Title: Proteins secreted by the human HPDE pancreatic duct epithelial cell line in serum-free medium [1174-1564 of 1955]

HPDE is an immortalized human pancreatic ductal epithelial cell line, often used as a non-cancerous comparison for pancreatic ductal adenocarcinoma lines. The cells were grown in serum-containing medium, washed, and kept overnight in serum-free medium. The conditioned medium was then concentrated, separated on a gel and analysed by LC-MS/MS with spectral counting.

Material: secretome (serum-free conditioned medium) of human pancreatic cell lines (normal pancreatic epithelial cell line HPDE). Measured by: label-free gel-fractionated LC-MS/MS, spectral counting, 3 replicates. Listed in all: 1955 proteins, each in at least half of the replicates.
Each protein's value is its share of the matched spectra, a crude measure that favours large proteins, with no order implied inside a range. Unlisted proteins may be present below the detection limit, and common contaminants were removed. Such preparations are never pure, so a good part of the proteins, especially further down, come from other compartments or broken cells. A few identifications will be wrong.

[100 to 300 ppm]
ADAM10 – Disintegrin and metalloproteinase domain-containing protein 10 — annotated in: cell membrane and Golgi
AKR1C3/AKR1C4 – Aldo-keto reductase family 1 member C3 — annotated in: cytoplasm
AMIGO2 – Amphoterin-induced protein 2 — annotated in: cell membrane and nucleus
AP1M1 – AP-1 complex subunit mu-1 — annotated in: Golgi and cytoplasmic vesicle
C2 – Complement C2 — annotated in: secreted and cell surface
CADM4 – Cell adhesion molecule 4 — annotated in: membrane
CDC42 – Cell division control protein 42 homolog — annotated in: cell membrane and cytoplasm
CDKN2A – Cyclin-dependent kinase inhibitor 2A — annotated in: cytoplasm and nucleus
CNN3 – Calponin-3
CPA1 – Carboxypeptidase A1 — annotated in: secreted
CPA4 – Carboxypeptidase A4 — annotated in: secreted
CPNE1 – Copine-1 — annotated in: nucleus and cytoplasm
CSTF1 – Cleavage stimulation factor subunit 1 — annotated in: nucleus
DCTPP1 – dCTP pyrophosphatase 1 — annotated in: mitochondrion and nucleus
DYNLRB1/DYNLRB2 – Dynein light chain roadblock-type 1 — annotated in: cytoplasm and cytoskeleton
EFNA1 – Ephrin-A1 — annotated in: cell membrane and secreted
FERMT2 – Fermitin family homolog 2 — annotated in: cytoplasm and cell cortex
FHIT – Bis(5'-adenosyl)-triphosphatase — annotated in: cytoplasm and mitochondrion
GABARAPL2 – Gamma-aminobutyric acid receptor-associated protein-like 2 — annotated in: cytoplasmic vesicle and autophagosome
GET3 – ATPase GET3 — annotated in: cytoplasm and endoplasmic reticulum
GLRX – Glutaredoxin-1 — annotated in: cytoplasm
GORASP2 – Golgi reassembly-stacking protein 2 — annotated in: Golgi and endoplasmic reticulum
GSPT1/GSPT2 – Eukaryotic peptide chain release factor GTP-binding subunit ERF3A
HLA-C – HLA class I histocompatibility antigen, C alpha chain — annotated in: cell membrane and endoplasmic reticulum
IDI1/IDI2 – Isopentenyl-diphosphate Delta-isomerase 1 — annotated in: peroxisome
IL1A – Interleukin-1 alpha — annotated in: nucleus and cytoplasm
KYNU – Kynureninase — annotated in: cytoplasm and cytosol
LSM2 – U6 snRNA-associated Sm-like protein LSm2 — annotated in: nucleus
LSM8 – U6 snRNA-associated Sm-like protein LSm8 — annotated in: nucleus
MAP1B – Microtubule-associated protein 1B — annotated in: cytoplasm and cytoskeleton
MAPK14 – Mitogen-activated protein kinase 14 — annotated in: cytoplasm and nucleus
MARCKS – Myristoylated alanine-rich C-kinase substrate — annotated in: cell membrane and cytoplasm
MCTS1 – Malignant T-cell-amplified sequence 1 — annotated in: cytoplasm
MX1/MX2 – Interferon-induced GTP-binding protein Mx1 — annotated in: cytoplasm and endoplasmic reticulum
MYH10 – Myosin-10 — annotated in: cell projection and lamellipodium
NECTIN2 – Nectin-2 — annotated in: cell membrane
NIT1 – Deaminated glutathione amidase — annotated in: mitochondrion and cytoplasm
NME3 – Nucleoside diphosphate kinase 3 — annotated in: mitochondrion and cytoplasm
NRP2 – Neuropilin-2 — annotated in: membrane and secreted
NT5C2 – Cytosolic purine 5'-nucleotidase — annotated in: cytoplasm and cytosol
NXN – Nucleoredoxin — annotated in: cytoplasm and cytosol
OGA – Protein O-GlcNAcase — annotated in: nucleus and cytoplasm
PDCD5 – Programmed cell death protein 5
PFDN1 – Prefoldin subunit 1
PFDN5 – Prefoldin subunit 5 — annotated in: nucleus and cytoplasm
POLDIP2 – Polymerase delta-interacting protein 2 — annotated in: mitochondrion and nucleus
POMC – Pro-opiomelanocortin — annotated in: secreted
POTEE/POTEF/POTEI/… – POTE ankyrin domain family member E
PPA2 – Inorganic pyrophosphatase 2, mitochondrial — annotated in: mitochondrion
PRPS1 – Ribose-phosphate pyrophosphokinase 1
PTHLH – Parathyroid hormone-related protein — annotated in: secreted and cytoplasm
RANBP3 – Ran-binding protein 3 — annotated in: cytoplasm and nucleus
RECQL – ATP-dependent DNA helicase Q1 — annotated in: nucleus
RNASE7 – Ribonuclease 7 — annotated in: secreted
RNASET2 – Ribonuclease T2 — annotated in: secreted and lysosome
RPL17 – Large ribosomal subunit protein uL22 — annotated in: cytoplasm
RPL22/RPL22L1 – Large ribosomal subunit protein eL22 — annotated in: cytoplasm
RPL27 – Large ribosomal subunit protein eL27 — annotated in: cytoplasm and cytosol
RPS13 – Small ribosomal subunit protein uS15 — annotated in: cytoplasm and nucleus
RPS27 – Small ribosomal subunit protein eS27 — annotated in: cytoplasm and nucleus
RPS7 – Small ribosomal subunit protein eS7 — annotated in: cytoplasm and cytoskeleton
RTCB – RNA-splicing ligase RtcB homolog — annotated in: nucleus and cytoplasm
RUVBL2 – RuvB-like 2 — annotated in: nucleus and nucleoplasm
SCRN2 – Secernin-2
SEC23A – Protein transport protein Sec23A — annotated in: cytoplasmic vesicle and copii-coated vesicle membrane
SEZ6L2 – Seizure 6-like protein 2 — annotated in: cell membrane and endoplasmic reticulum
SLPI – Antileukoproteinase — annotated in: secreted
SNX12 – Sorting nexin-12 — annotated in: membrane
SRP68 – Signal recognition particle subunit SRP68 — annotated in: cytoplasm and nucleus
STK24 – Serine/threonine-protein kinase 24 — annotated in: cytoplasm and nucleus
SUMF2 – Inactive C-alpha-formylglycine-generating enzyme 2 — annotated in: endoplasmic reticulum
TMPO – Lamina-associated polypeptide 2, isoforms beta/gamma — annotated in: nucleus and cytoplasm
TOLLIP – Toll-interacting protein — annotated in: cytoplasm and endosome
TOR1B – Torsin-1B — annotated in: endoplasmic reticulum and nucleus
TPPP3 – Tubulin polymerization-promoting protein family member 3 — annotated in: cytoplasm and cytoskeleton
TXN2 – Thioredoxin, mitochondrial — annotated in: mitochondrion
TYMP – Thymidine phosphorylase
UCHL5 – Ubiquitin carboxyl-terminal hydrolase isozyme L5 — annotated in: cytoplasm and nucleus
WDR12 – Ribosome biogenesis protein WDR12 — annotated in: nucleus and nucleolus
XPNPEP1 – Xaa-Pro aminopeptidase 1 — annotated in: cytoplasm and cytosol
XYLT2 – Xylosyltransferase 2 — annotated in: Golgi and secreted

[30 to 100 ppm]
AAMDC – Mth938 domain-containing protein — annotated in: cytoplasm
ABI3BP – Target of Nesh-SH3 — annotated in: secreted
ACAA2 – 3-ketoacyl-CoA thiolase, mitochondrial — annotated in: mitochondrion
ACYP1 – Acylphosphatase-1
ADAM9 – Disintegrin and metalloproteinase domain-containing protein 9 — annotated in: cell membrane and secreted
ADIRF – Adipogenesis regulatory factor — annotated in: nucleus
ADISSP – Adipose-secreted signaling protein — annotated in: secreted
AGO1 – Protein argonaute-1 — annotated in: cytoplasm and p-body
AGO2 – Protein argonaute-2 — annotated in: cytoplasm and p-body
AKR7A2 – Aflatoxin B1 aldehyde reductase member 2 — annotated in: mitochondrion and Golgi
ALDH16A1 – Aldehyde dehydrogenase family 16 member A1
AP3B1/AP3B2 – AP-3 complex subunit beta-1 — annotated in: cytoplasmic vesicle and clathrin-coated vesicle membrane
API5 – Apoptosis inhibitor 5 — annotated in: nucleus and cytoplasm
APMAP – Adipocyte plasma membrane-associated protein — annotated in: membrane
ARHGAP1 – Rho GTPase-activating protein 1 — annotated in: cytoplasm
ARMC10 – Armadillo repeat-containing protein 10 — annotated in: endoplasmic reticulum and mitochondrion
ARPC5 – Actin-related protein 2/3 complex subunit 5 — annotated in: cytoplasm and cytoskeleton
ATOX1 – Copper transport protein ATOX1
ATP6AP1 – V-type proton ATPase subunit S1 — annotated in: endoplasmic reticulum and cytoplasmic vesicle
ATP6V1E1/ATP6V1E2 – V-type proton ATPase subunit E 1 — annotated in: apical cell membrane and cytoplasmic vesicle
ATP6V1G1/ATP6V1G2 – V-type proton ATPase subunit G 1 — annotated in: apical cell membrane
ATXN10 – Ataxin-10 — annotated in: cytoplasm and perinuclear region
B3GNT3 – N-acetyllactosaminide beta-1,3-N-acetylglucosaminyltransferase 3 — annotated in: Golgi
B4GALT5/B4GALT6 – Beta-1,4-galactosyltransferase 5 — annotated in: Golgi
BAX – Apoptosis regulator BAX — annotated in: mitochondrion and cytoplasm
BID – BH3-interacting domain death agonist — annotated in: cytoplasm and mitochondrion
BIN1 – Myc box-dependent-interacting protein 1 — annotated in: nucleus and cytoplasm
BTF3 – Transcription factor BTF3 — annotated in: cytoplasm and nucleus
BUB3 – Mitotic checkpoint protein BUB3 — annotated in: nucleus and chromosome
C11orf68 – UPF0696 protein C11orf68
C1R – Complement C1r subcomponent — annotated in: secreted and cell surface
CANX – Calnexin — annotated in: endoplasmic reticulum and mitochondrion
CAP2 – Adenylyl cyclase-associated protein 2 — annotated in: cell membrane
CAPRIN1 – Caprin-1 — annotated in: cytoplasm and cytoplasmic ribonucleoprotein granule
CASK – Peripheral plasma membrane protein CASK — annotated in: nucleus and cytoplasm
CBR3 – Carbonyl reductase [NADPH] 3 — annotated in: cytoplasm
CBX1 – Chromobox protein homolog 1 — annotated in: nucleus
CD81 – CD81 antigen — annotated in: cell membrane and basolateral cell membrane
CES1/CES1P1 – Liver carboxylesterase 1 — annotated in: endoplasmic reticulum and cytoplasm
CETN2/CETN1 – Centrin-2 — annotated in: cytoplasm and cytoskeleton
CHID1 – Chitinase domain-containing protein 1 — annotated in: secreted and lysosome
CIAO1 – Probable cytosolic iron-sulfur protein assembly protein CIAO1 — annotated in: cytoplasm
CIAPIN1 – Anamorsin — annotated in: cytoplasm and nucleus
CLN5 – Bis(monoacylglycero)phosphate synthase CLN5 — annotated in: lysosome and membrane
CLSTN3 – Calsyntenin-3 — annotated in: postsynaptic cell membrane and endoplasmic reticulum
CLTA – Clathrin light chain A — annotated in: cytoplasmic vesicle membrane and membrane
CLYBL – Citramalyl-CoA lyase, mitochondrial — annotated in: mitochondrion
CMBL – Carboxymethylenebutenolidase homolog — annotated in: cytoplasm and cytosol
COCH – Cochlin — annotated in: secreted and extracellular space
COL4A2 – Collagen alpha-2(IV) chain — annotated in: secreted and extracellular space
COMT – Catechol O-methyltransferase — annotated in: cytoplasm and cell membrane
CPD – Carboxypeptidase D — annotated in: cell membrane
CREG1 – Protein CREG1 — annotated in: secreted
CRYZL1 – Quinone oxidoreductase-like protein 1 — annotated in: early endosome
CSF3 – Granulocyte colony-stimulating factor — annotated in: secreted
CSNK2A1/CSNK2A3 – Casein kinase II subunit alpha — annotated in: nucleus
CSNK2B – Casein kinase II subunit beta — annotated in: nucleus
CSTF3 – Cleavage stimulation factor subunit 3 — annotated in: nucleus
CUL2 – Cullin-2 — annotated in: nucleus
CXCL16 – C-X-C motif chemokine 16 — annotated in: cell membrane and secreted
CYB5A – Cytochrome b5 — annotated in: endoplasmic reticulum and microsome membrane
CZIB – CXXC motif containing zinc binding protein
DBN1 – Drebrin — annotated in: cytoplasm and cell projection
DBNL – Drebrin-like protein — annotated in: cytoplasm and cytoskeleton
DCTD – Deoxycytidylate deaminase
DCTN4 – Dynactin subunit 4 — annotated in: cytoplasm and cytoskeleton
DCUN1D1 – DCN1-like protein 1 — annotated in: nucleus and cytoplasm
DCXR – L-xylulose reductase — annotated in: membrane
DHPS – Deoxyhypusine synthase
DIP2B – Disco-interacting protein 2 homolog B — annotated in: cell projection and dendrite
DKC1 – H/ACA ribonucleoprotein complex subunit DKC1 — annotated in: nucleus and nucleolus
DLAT – Dihydrolipoyllysine-residue acetyltransferase component of pyruvate dehydrogenase complex, mitochondrial — annotated in: mitochondrion
DLG1/DLG4 – Disks large homolog 1 — annotated in: cell membrane and basolateral cell membrane
DNAJA1 – DnaJ homolog subfamily A member 1 — annotated in: membrane and cytoplasm
DNAJC13 – DnaJ homolog subfamily C member 13 — annotated in: early endosome and early endosome membrane
DNASE2 – Deoxyribonuclease-2-alpha — annotated in: lysosome
DPP4 – Dipeptidyl peptidase 4 — annotated in: secreted and cell membrane
DSG3 – Desmoglein-3 — annotated in: cell membrane and cell junction
DYNC1I2 – Cytoplasmic dynein 1 intermediate chain 2 — annotated in: cytoplasm and cytoskeleton
ECI1 – Enoyl-CoA delta isomerase 1, mitochondrial — annotated in: mitochondrion
EDF1 – Endothelial differentiation-related factor 1 — annotated in: cytoplasm and nucleus
EIF3D – Eukaryotic translation initiation factor 3 subunit D — annotated in: cytoplasm
EIF3K – Eukaryotic translation initiation factor 3 subunit K — annotated in: nucleus and cytoplasm
EIF4B – Eukaryotic translation initiation factor 4B
EIF4G2 – Eukaryotic translation initiation factor 4 gamma 2
EML5 – Echinoderm microtubule-associated protein-like 5 — annotated in: cytoplasm and cytoskeleton
ENAH – Protein enabled homolog — annotated in: cytoplasm and cytoskeleton
ENO3 – Beta-enolase — annotated in: cytoplasm
EPB41L2 – Band 4.1-like protein 2 — annotated in: cytoplasm and cytoskeleton
EPHB4 – Ephrin type-B receptor 4 — annotated in: cell membrane
EPS15L1 – Epidermal growth factor receptor substrate 15-like 1 — annotated in: cell membrane and nucleus
ESYT1 – Extended synaptotagmin-1 — annotated in: endoplasmic reticulum and cell membrane
F3 – Tissue factor — annotated in: membrane and secreted
FAHD1 – Oxaloacetate tautomerase FAHD1, mitochondrial — annotated in: mitochondrion and cytoplasm
FARSA – Phenylalanine--tRNA ligase alpha subunit — annotated in: cytoplasm
FBN2 – Fibrillin-2 — annotated in: secreted and extracellular space
FBXO2 – F-box only protein 2 — annotated in: cytoplasm and microsome membrane
FCGBP – IgGFc-binding protein — annotated in: secreted
FEN1 – Flap endonuclease 1 — annotated in: nucleus and nucleolus
FUCA1 – Tissue alpha-L-fucosidase — annotated in: lysosome
GALNT7 – N-acetylgalactosaminyltransferase 7 — annotated in: Golgi
GBA1 – Lysosomal acid glucosylceramidase — annotated in: lysosome
GBP4/GBP7 – Guanylate-binding protein 4 — annotated in: Golgi and cytoplasm
GCLM – Glutamate--cysteine ligase regulatory subunit
GEMIN5 – Gem-associated protein 5 — annotated in: nucleus and nucleoplasm
GFPT1/GFPT2 – Glutamine--fructose-6-phosphate aminotransferase [isomerizing] 1
GFRA1 – GDNF family receptor alpha-1 — annotated in: cell membrane and Golgi
GFUS – GDP-L-fucose synthase
GGPS1 – Geranylgeranyl pyrophosphate synthase — annotated in: cytoplasm and perinuclear region
GIMAP4/GIMAP6 – GTPase IMAP family member 4 — annotated in: cytoplasm and cytosol
GLA – Alpha-galactosidase A — annotated in: lysosome
GLB1 – Beta-galactosidase — annotated in: lysosome and cytoplasm
GLUL – Glutamine synthetase — annotated in: cytoplasm and cytosol
GMPPA – Mannose-1-phosphate guanylyltransferase regulatory subunit alpha — annotated in: cytoplasm
GNAO1 – Guanine nucleotide-binding protein G(o) subunit alpha — annotated in: cell membrane and membrane
GNG12 – Guanine nucleotide-binding protein G(I)/G(S)/G(O) subunit gamma-12 — annotated in: cell membrane
GPHN – Gephyrin — annotated in: postsynaptic cell membrane and cell membrane
GSTM2 – Glutathione S-transferase Mu 2 — annotated in: cytoplasm
HADH – Hydroxyacyl-coenzyme A dehydrogenase, mitochondrial — annotated in: mitochondrion
HAPLN1 – Hyaluronan and proteoglycan link protein 1 — annotated in: secreted and extracellular space
HEBP1 – Heme-binding protein 1 — annotated in: cytoplasm
HIBADH – 3-hydroxyisobutyrate dehydrogenase, mitochondrial — annotated in: mitochondrion
HLA-B – HLA class I histocompatibility antigen, B alpha chain — annotated in: cell membrane and endoplasmic reticulum
HMGN1 – Non-histone chromosomal protein HMG-14 — annotated in: nucleus and cytoplasm
HNRNPL – Heterogeneous nuclear ribonucleoprotein L — annotated in: nucleus and nucleoplasm
HRG – Histidine-rich glycoprotein — annotated in: secreted
HTRA1 – Serine protease HTRA1 — annotated in: cell membrane and secreted
HYI – Putative hydroxypyruvate isomerase
IAH1 – Isoamyl acetate-hydrolyzing esterase 1 homolog
IDH2 – Isocitrate dehydrogenase [NADP], mitochondrial — annotated in: mitochondrion
IFT25 – Intraflagellar transport protein 25 homolog — annotated in: cell projection and cilium
IGF2 – Insulin-like growth factor 2 — annotated in: secreted
IGFBP3 – Insulin-like growth factor-binding protein 3 — annotated in: secreted and nucleus
IL18 – Interleukin-18 — annotated in: cytoplasm and cytosol
JPT1 – Jupiter microtubule associated homolog 1 — annotated in: nucleus and cytoplasm
KNTC1 – Kinetochore-associated protein 1 — annotated in: cytoplasm and nucleus
KYAT3 – Kynurenine--oxoglutarate transaminase 3
LAMP1 – Lysosome-associated membrane glycoprotein 1 — annotated in: lysosome and endosome membrane
LAMP2 – Lysosome-associated membrane glycoprotein 2 — annotated in: lysosome and endosome membrane
LANCL2 – LanC-like protein 2 — annotated in: nucleus and cytoplasm
LARS1 – Leucine--tRNA ligase, cytoplasmic — annotated in: cytoplasm
LGALSL – Galectin-related protein
LMAN1 – Protein ERGIC-53 — annotated in: endoplasmic reticulum and Golgi
LRG1 – Leucine-rich alpha-2-glycoprotein — annotated in: secreted
LRRC47 – Leucine-rich repeat-containing protein 47
LRRC59 – Leucine-rich repeat-containing protein 59 — annotated in: microsome membrane and endoplasmic reticulum
LSM1 – U6 snRNA-associated Sm-like protein LSm1 — annotated in: cytoplasm and p-body
LXN – Latexin — annotated in: cytoplasm
LZIC – Protein LZIC
MAPRE3 – Microtubule-associated protein RP/EB family member 3 — annotated in: cytoplasm and cytoskeleton
MATR3 – Matrin-3 — annotated in: nucleus
MCAM – Cell surface glycoprotein MUC18 — annotated in: membrane
MINPP1 – Multiple inositol polyphosphate phosphatase 1 — annotated in: endoplasmic reticulum and secreted
MLEC – Malectin — annotated in: endoplasmic reticulum
MMP14 – Matrix metalloproteinase-14 — annotated in: cell membrane and melanosome
MOB1A/MOB1B – MOB kinase activator 1A
MRRF – Ribosome-recycling factor, mitochondrial — annotated in: mitochondrion
MT1G/MT1X/MT2A/… – Metallothionein-1G
MUC6 – Mucin-6 — annotated in: secreted
MYH11 – Myosin-11 — annotated in: melanosome
MYH14 – Myosin-14
MYOF – Myoferlin — annotated in: cell membrane and nucleus
NAGA – Alpha-N-acetylgalactosaminidase — annotated in: lysosome
NAPRT – Nicotinate phosphoribosyltransferase — annotated in: cytoplasm and cytosol
NBL1 – Neuroblastoma suppressor of tumorigenicity 1 — annotated in: secreted
NCAM1 – Neural cell adhesion molecule 1 — annotated in: cell membrane and secreted
NCCRP1 – F-box only protein 50 — annotated in: cytoplasm
NDRG1 – Protein NDRG1 — annotated in: cytoplasm and cytosol
NDRG2 – Protein NDRG2 — annotated in: cytoplasm and perinuclear region
NECAP1 – Adaptin ear-binding coat-associated protein 1 — annotated in: cytoplasmic vesicle and clathrin-coated vesicle membrane
NECTIN4 – Nectin-4 — annotated in: cell membrane and cell junction
NENF – Neudesin — annotated in: secreted and extracellular space
NEU1 – Sialidase-1 — annotated in: lysosome and cell membrane
NHLRC2 – NHL repeat-containing protein 2 — annotated in: cytoplasm and cytosol
NQO1 – NAD(P)H dehydrogenase [quinone] 1 — annotated in: cytoplasm and cytosol
NUDT19 – Acyl-coenzyme A diphosphatase NUDT19 — annotated in: peroxisome
NUDT3 – Diphosphoinositol polyphosphate phosphohydrolase 1 — annotated in: cytoplasm and nucleus
NUDT9 – ADP-ribose pyrophosphatase, mitochondrial — annotated in: mitochondrion
OAF – Out at first protein homolog
OGFR – Opioid growth factor receptor — annotated in: cytoplasm and nucleus
OGN – Mimecan — annotated in: secreted and extracellular space
OSMR – Oncostatin-M-specific receptor subunit beta — annotated in: membrane
OSTF1 – Osteoclast-stimulating factor 1 — annotated in: cytoplasm
OVCA2 – Esterase OVCA2
P0DOX2 – Immunoglobulin alpha-2 heavy chain — annotated in: secreted and cell membrane
P4HA1 – Prolyl 4-hydroxylase subunit alpha-1 — annotated in: endoplasmic reticulum
PACSIN2 – Protein kinase C and casein kinase substrate in neurons protein 2 — annotated in: cytoplasm and cytoskeleton
PAK2 – Serine/threonine-protein kinase PAK 2 — annotated in: cytoplasm and nucleus
PDAP1 – 28 kDa heat- and acid-stable phosphoprotein
PDLIM7 – PDZ and LIM domain protein 7 — annotated in: cytoplasm and cytoskeleton
PFDN4 – Prefoldin subunit 4 — annotated in: nucleus and cytoplasm
PHPT1 – 14 kDa phosphohistidine phosphatase — annotated in: cytoplasm
PI3 – Elafin — annotated in: secreted
PIN4 – Peptidyl-prolyl cis-trans isomerase NIMA-interacting 4 — annotated in: nucleus and nucleolus
PIR – Pirin — annotated in: nucleus and cytoplasm
PLAT – Tissue-type plasminogen activator — annotated in: secreted and extracellular space
PLBD2 – Putative phospholipase B-like 2 — annotated in: lysosome
PLPBP – Pyridoxal phosphate homeostasis protein
PLXDC2 – Plexin domain-containing protein 2 — annotated in: membrane
PMM2 – Phosphomannomutase 2 — annotated in: cytoplasm
PMPCB – Mitochondrial-processing peptidase subunit beta — annotated in: mitochondrion
POLR2H – DNA-directed RNA polymerases I, II, and III subunit RPABC3 — annotated in: nucleus and nucleolus
PPAT – Amidophosphoribosyltransferase
PPCS – Phosphopantothenate--cysteine ligase
PPIC – Peptidyl-prolyl cis-trans isomerase C — annotated in: cytoplasm
PPID – Peptidyl-prolyl cis-trans isomerase D — annotated in: cytoplasm and nucleus
PPIE – Peptidyl-prolyl cis-trans isomerase E — annotated in: nucleus
PPL/ABT1 – Periplakin — annotated in: cell junction and desmosome
PPP1CC – Serine/threonine-protein phosphatase PP1-gamma catalytic subunit — annotated in: cytoplasm and nucleus
PPP2R5D – Serine/threonine-protein phosphatase 2A 56 kDa regulatory subunit delta isoform — annotated in: cytoplasm and nucleus
PPP6C – Serine/threonine-protein phosphatase 6 catalytic subunit — annotated in: mitochondrion and cytoplasm
PRKAR2A – cAMP-dependent protein kinase type II-alpha regulatory subunit — annotated in: cytoplasm and cell membrane
PRPF8 – Pre-mRNA-processing-splicing factor 8 — annotated in: nucleus
PRSS23 – Serine protease 23 — annotated in: secreted
PSMB9 – Proteasome subunit beta type-9 — annotated in: cytoplasm and nucleus
PSMC1 – 26S proteasome regulatory subunit 4 — annotated in: cytoplasm and nucleus
PSMC4 – 26S proteasome regulatory subunit 6B — annotated in: cytoplasm and nucleus
PSMD10 – 26S proteasome non-ATPase regulatory subunit 10 — annotated in: cytoplasm and nucleus
PSMD14 – 26S proteasome non-ATPase regulatory subunit 14
PSMD4/PIPSL – 26S proteasome non-ATPase regulatory subunit 4
PSMD8 – 26S proteasome non-ATPase regulatory subunit 8
PSMD9 – 26S proteasome non-ATPase regulatory subunit 9
PSME4 – Proteasome activator complex subunit 4 — annotated in: cytoplasm and cytosol
PSMG1 – Proteasome assembly chaperone 1 — annotated in: cytoplasm and endoplasmic reticulum
PSMG2 – Proteasome assembly chaperone 2 — annotated in: nucleus
PSPH – Phosphoserine phosphatase — annotated in: cytoplasm and cytosol
PTPRZ1 – Receptor-type tyrosine-protein phosphatase zeta — annotated in: cell membrane and secreted
PUDP – Pseudouridine-5'-phosphatase
PURB/PURG – Transcriptional regulator protein Pur-beta — annotated in: nucleus
PYCARD – Apoptosis-associated speck-like protein containing a CARD — annotated in: cytoplasm and inflammasome
QPCT – Glutaminyl-peptide cyclotransferase — annotated in: secreted
QPRT – Nicotinate-nucleotide pyrophosphorylase [carboxylating]
RAB10/RAB15 – Ras-related protein Rab-10 — annotated in: cytoplasmic vesicle membrane and Golgi
RAB3D – Ras-related protein Rab-3D — annotated in: cell membrane
RAB4A – Ras-related protein Rab-4A — annotated in: membrane and cytoplasm
RAB5B – Ras-related protein Rab-5B — annotated in: cell membrane and early endosome membrane
RABGGTB – Geranylgeranyl transferase type-2 subunit beta
RALA – Ras-related protein Ral-A — annotated in: cell membrane and cleavage furrow
RALB – Ras-related protein Ral-B — annotated in: cell membrane and midbody
RAP1B/RAP1BL – Ras-related protein Rap-1b — annotated in: cell membrane and cytoplasm
RBBP9 – Serine hydrolase RBBP9
RIDA – 2-iminobutanoate/2-iminopropanoate deaminase — annotated in: cytoplasm and nucleus
RNASE4 – Ribonuclease 4 — annotated in: secreted
ROCK1 – Rho-associated protein kinase 1 — annotated in: cytoplasm and cytoskeleton
RPIA – Ribose-5-phosphate isomerase
RPL11 – Large ribosomal subunit protein uL5 — annotated in: nucleus and nucleolus
RPL23A – Large ribosomal subunit protein uL23 — annotated in: cytoplasm and nucleus
RPS15A – Small ribosomal subunit protein uS8 — annotated in: cytoplasm and nucleus
SAA4 – Serum amyloid A-4 protein — annotated in: secreted
SARNP – SAP domain-containing ribonucleoprotein — annotated in: nucleus
SCPEP1 – Retinoid-inducible serine carboxypeptidase — annotated in: secreted
SEC14L3 – SEC14-like protein 3
SEC31A – Protein transport protein Sec31A — annotated in: cytoplasm and cytoplasmic vesicle
SEPTIN8 – Septin-8 — annotated in: cytoplasm and cytoskeleton
SERPINA5 – Plasma serine protease inhibitor — annotated in: secreted and extracellular space
SGTA – Small glutamine-rich tetratricopeptide repeat-containing protein alpha — annotated in: cytoplasm and nucleus
SHROOM3 – Protein Shroom3 — annotated in: cell junction and adherens junction
SKIC3 – Superkiller complex protein 3 — annotated in: cytoplasm and nucleus
SLC16A3 – Monocarboxylate transporter 4 — annotated in: cell membrane and basolateral cell membrane
SLC44A2 – Choline transporter-like protein 2 — annotated in: cell membrane and mitochondrion
SMARCC2 – SWI/SNF complex subunit SMARCC2 — annotated in: nucleus
SMOC1 – SPARC-related modular calcium-binding protein 1 — annotated in: secreted and extracellular space
SNCG – Gamma-synuclein — annotated in: cytoplasm and perinuclear region
SNRPD2 – Small nuclear ribonucleoprotein Sm D2 — annotated in: cytoplasm and cytosol
SNX6/SNX32 – Sorting nexin-6 — annotated in: early endosome and early endosome membrane
SORBS2 – Sorbin and SH3 domain-containing protein 2 — annotated in: cytoplasm and perinuclear region
SPOCK2 – Testican-2 — annotated in: secreted and extracellular space
SPTBN2 – Spectrin beta chain, non-erythrocytic 2 — annotated in: cytoplasm and cytoskeleton
SRC/FYN/LCK – Proto-oncogene tyrosine-protein kinase Src — annotated in: cell membrane and mitochondrion
SRP9 – Signal recognition particle 9 kDa protein — annotated in: cytoplasm
STAM – Signal transducing adapter molecule 1 — annotated in: cytoplasm and early endosome membrane
STAMBP – STAM-binding protein — annotated in: nucleus and membrane
STARD10 – START domain-containing protein 10 — annotated in: cell projection and cilium
STX12 – Syntaxin-12 — annotated in: endosome membrane and Golgi
STXBP2 – Syntaxin-binding protein 2
SUCLG2 – Succinate--CoA ligase [GDP-forming] subunit beta, mitochondrial — annotated in: mitochondrion
SUMO3/SUMO4 – Small ubiquitin-related modifier 3 — annotated in: cytoplasm and nucleus
SUPT5H – Transcription elongation factor SPT5 — annotated in: nucleus
TAX1BP3 – Tax1-binding protein 3 — annotated in: cytoplasm and nucleus
TGOLN2 – Trans-Golgi network integral membrane protein 2 — annotated in: cell membrane and Golgi
TJP1 – Tight junction protein 1 — annotated in: cell membrane and cell junction
TKFC – Triokinase/FMN cyclase
TMOD3/TMOD2 – Tropomodulin-3 — annotated in: cytoplasm and cytoskeleton
TNFRSF12A – Tumor necrosis factor receptor superfamily member 12A — annotated in: membrane
TNPO3 – Transportin-3 — annotated in: nucleus and cytoplasm
TOM1 – Target of Myb1 membrane trafficking protein — annotated in: cytoplasm and endosome membrane
TP53I3 – Quinone oxidoreductase PIG3
TPMT – Thiopurine S-methyltransferase — annotated in: cytoplasm
TSPAN7 – Tetraspanin-7 — annotated in: membrane
TUBA1A/TUBA3E – Tubulin alpha-1A chain — annotated in: cytoplasm and cytoskeleton
TUBA4A – Tubulin alpha-4A chain — annotated in: cytoplasm and cytoskeleton
TUBB2A – Tubulin beta-2A chain — annotated in: cytoplasm and cytoskeleton
TUBB6 – Tubulin beta-6 chain — annotated in: cytoplasm and cytoskeleton
UBR1 – E3 ubiquitin-protein ligase UBR1 — annotated in: cytoplasm and cytosol
UFM1 – Ubiquitin-fold modifier 1 — annotated in: nucleus and cytoplasm
UNC45A – Protein unc-45 homolog A — annotated in: cytoplasm and perinuclear region
USP15 – Ubiquitin carboxyl-terminal hydrolase 15 — annotated in: cytoplasm and nucleus
USP24 – Ubiquitin carboxyl-terminal hydrolase 24
VAMP3/VAMP2/VAMP1 – Vesicle-associated membrane protein 3 — annotated in: early endosome membrane and recycling endosome membrane
VAMP7 – Vesicle-associated membrane protein 7 — annotated in: cytoplasmic vesicle and secretory vesicle membrane
VEGFA – Vascular endothelial growth factor A, long form — annotated in: cytoplasm and nucleus
VPS45 – Vacuolar protein sorting-associated protein 45 — annotated in: Golgi and endosome membrane
VPS4B/FIGNL1 – Vacuolar protein sorting-associated protein 4B — annotated in: late endosome membrane
VWA1 – von Willebrand factor A domain-containing protein 1 — annotated in: secreted and extracellular space
WBP2 – WW domain-binding protein 2 — annotated in: cytoplasm and nucleus
WDR5 – WD repeat-containing protein 5 — annotated in: nucleus
WDR82 – WD repeat-containing protein 82 — annotated in: nucleus and chromosome
YARS1 – Tyrosine--tRNA ligase, cytoplasmic — annotated in: cytoplasm and nucleus
YTHDF3/YTHDF1 – YTH domain-containing family protein 3 — annotated in: cytoplasm and cytosol
ZFHX3/ZFHX2 – Zinc finger homeobox protein 3 — annotated in: nucleus and cytoplasm